Putative Ferritin superfamily protein (NVIE_011780), Nitrososphaera viennensis

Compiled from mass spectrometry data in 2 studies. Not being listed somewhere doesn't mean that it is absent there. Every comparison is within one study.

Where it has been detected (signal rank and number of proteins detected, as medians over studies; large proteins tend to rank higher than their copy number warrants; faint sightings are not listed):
- cultured cells; rank 440 of 1100 (2 studies, 430 to 450)

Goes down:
- 0.1 mM vs 2 mM inorganic carbon, with catalase, in Nitrososphaera viennensis strain EN76 cultures: 1.6x (n=9)
- 0 mM vs 0.25 mM inorganic carbon, with pyruvate, in Nitrososphaera viennensis strain EN76 cultures: 1.9x (n=5)